LTPG1 – Non-specific lipid transfer protein GPI-anchored 1, Arabidopsis thaliana

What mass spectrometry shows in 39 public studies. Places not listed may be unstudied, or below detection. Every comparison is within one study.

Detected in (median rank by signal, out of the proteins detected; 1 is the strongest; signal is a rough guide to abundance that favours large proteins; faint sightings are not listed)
seed: no. 200 of 7800 (1 study)
leaf epidermis (Arabidopsis thaliana with Fusarium graminearum): no. 390 of 3600 (1 study)
leaf epidermis: no. 470 of 3700 (1 study)
dry seed: no. 530 of 2800 (1 study)
seedling: no. 1200 of 4300 (15 studies, middle half 890 to 2300)
leaf: no. 1100 of 2800 (9 studies, middle half 560 to 1500)
whole plant: no. 1500 of 4800 (4 studies, 420 to 2200)

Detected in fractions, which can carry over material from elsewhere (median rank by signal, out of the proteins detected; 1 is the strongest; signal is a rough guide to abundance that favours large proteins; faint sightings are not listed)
seedling, heat-stable proteome: no. 21 of 650 (1 study)
germinating seed, heat-stable proteome: no. 42 of 490 (1 study)
hypocotyl, membranes: no. 78 of 910 (1 study)
seed, polysomes: no. 210 of 5300 (1 study)
seed, heat-stable proteome: no. 54 of 250 (1 study)
seed, monosomes: no. 290 of 6300 (1 study)
leaf, membranes: no. 300 of 2600 (1 study)
rosette, apoplast: no. 170 of 820 (1 study)
leaf, apoplastic fluid: no. 350 of 1300 (1 study)
hypocotyl, cytosol: no. 570 of 2900 (1 study)
root, plasma membrane: no. 1200 of 4800 (1 study)

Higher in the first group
carbon starvation vs control with carbon — Arabidopsis thaliana Col-0 plants — 2.8× (n=4)
carbon starvation vs control with carbon, in atg5 knockout — Arabidopsis thaliana plants — 1.6× (n=4)
carbon starvation vs control with carbon, in atg7 knockout — Arabidopsis thaliana plants — 2.1× (n=4)
carbon starvation vs control with carbon, in atg8 nine-gene mutant — Arabidopsis thaliana plants — 1.9× (n=4)

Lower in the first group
pNHP1 line vs wild type — leaves of 28-day-old Arabidopsis thaliana plants — 1.5× (n=3)
gun1-101 clpc1 double mutant (20 days) vs wild type (11 days) — seedlings of Arabidopsis thaliana Col-0 — 1.6× (n=3)
heterozygous uS10c deletion vs wild type — 3-day-old Arabidopsis thaliana seedlings — 1.5× (n=3)
snap33-1 mutant vs wild type — 12-day-old Arabidopsis thaliana seedlings — 1.7× (n=3)